== Laminin subunit beta 2 (LAMB2) in Equus caballus ==

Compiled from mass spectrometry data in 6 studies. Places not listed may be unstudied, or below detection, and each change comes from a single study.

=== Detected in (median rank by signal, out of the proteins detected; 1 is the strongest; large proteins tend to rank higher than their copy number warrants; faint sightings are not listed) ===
• deep digital flexor tendon  #180 of 3900 (1 study)
• superficial digital flexor tendon  #200 of 4600 (1 study)
• common digital extensor tendon  #240 of 3800 (1 study)
• right ventricle  #410 of 4600 (1 study)
• left ventricle  #430 of 3600 (2 studies, 390 to 480)
• right atrium  #500 of 3900 (2 studies, 460 to 550)
• articular cartilage  #470 of 3000 (1 study)
• left atrium  #680 of 3100 (3 studies, 540 to 830)
• dental pulp  #370 of 880 (1 study)